== Cdkn3, Cyclin-dependent kinase inhibitor 3, Mus musculus [Q810P3] ==

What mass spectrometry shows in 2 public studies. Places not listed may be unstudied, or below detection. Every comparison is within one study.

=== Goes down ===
Ndufs4 knockout vs non-targeting control — allograft tumors of mouse melanoma cells grown in C57BL/6 mice — 1.6-fold (n=4)
4 weeks vs 1 week of age — spleen of C57BL/6J mice — 2.7-fold (n=10)
8 weeks vs 4 weeks of age — spleen of C57BL/6J mice — quantified only in 4 weeks (n=10)